== Canis lupus IGFBP4 (Insulin-like growth factor-binding protein 4) ==

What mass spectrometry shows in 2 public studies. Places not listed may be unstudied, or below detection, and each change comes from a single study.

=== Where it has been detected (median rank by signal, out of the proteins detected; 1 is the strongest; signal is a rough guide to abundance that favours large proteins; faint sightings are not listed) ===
  cerebrospinal fluid — rank 310 of 1000 (1 study)
  mammary tumor — rank 890 of 2000 (1 study)

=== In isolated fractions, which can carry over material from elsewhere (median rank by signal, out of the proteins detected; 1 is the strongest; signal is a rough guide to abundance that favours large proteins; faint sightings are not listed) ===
  cerebrospinal fluid, depleted of abundant proteins — rank 230 of 1100 (1 study)

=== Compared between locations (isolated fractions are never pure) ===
  pooled cerebrospinal fluid from dogs | SEC fraction 3 (EV-enriched) vs intact CSF | 8.8x lower (n=3)